**Rattus norvegicus Ectopic P-granules 5 autophagy tethering factor (Epg5)**

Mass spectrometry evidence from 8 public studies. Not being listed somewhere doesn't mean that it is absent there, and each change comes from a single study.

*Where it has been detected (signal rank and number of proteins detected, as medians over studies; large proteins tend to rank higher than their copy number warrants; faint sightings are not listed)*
- plantaris muscle — #82 of 1100 (1 study)
- frontal cortex — #2400 of 6700 (1 study)
- INS-1E cells — #3000 of 10000 (1 study)
- hippocampus — #3100 of 8500 (2 studies, 2800 to 3500)
- R28 cells — #2300 of 4200 (1 study)
- spinal cord — #5000 of 7100 (1 study)
- neurointermediate lobe of pituitary — #5400 of 7800 (1 study)

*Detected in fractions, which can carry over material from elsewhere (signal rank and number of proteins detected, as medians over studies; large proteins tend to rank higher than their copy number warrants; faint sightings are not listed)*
- INS-1E cells, cytoplasm — #1400 of 6800 (1 study)

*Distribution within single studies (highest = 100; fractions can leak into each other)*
- fractions of INS-1E cells: cytoplasm 100, whole 32, nucleus 6, membranes 5

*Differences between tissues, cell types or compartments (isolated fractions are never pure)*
- Rattus norvegicus INS-1E cells | cytoplasm vs total lysate | 2.3x higher (n=3)
- Rattus norvegicus INS-1E cells | membrane fraction vs total lysate | 7.7x lower (n=3)
- Rattus norvegicus INS-1E cells | nucleus vs total lysate | 5.4x lower (n=3)